**Felis catus Rab GDP dissociation inhibitor (GDI2)**

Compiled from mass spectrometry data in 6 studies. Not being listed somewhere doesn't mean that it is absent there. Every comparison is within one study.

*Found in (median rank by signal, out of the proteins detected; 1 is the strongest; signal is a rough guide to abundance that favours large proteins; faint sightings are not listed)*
  brain: #64 of 1300 (1 study)
  renal medulla: #100 of 2400 (1 study)
  renal cortex: #110 of 2600 (1 study)
  connective tissue: #520 of 1800 (1 study)
  heart: #280 of 530 (1 study)
  oocytes: #700 of 3200 (1 study)
  adipose tissue: #240 of 350 (1 study)
  blood serum: #620 of 1600 (1 study)
  skeletal muscle: #830 of 2100 (1 study)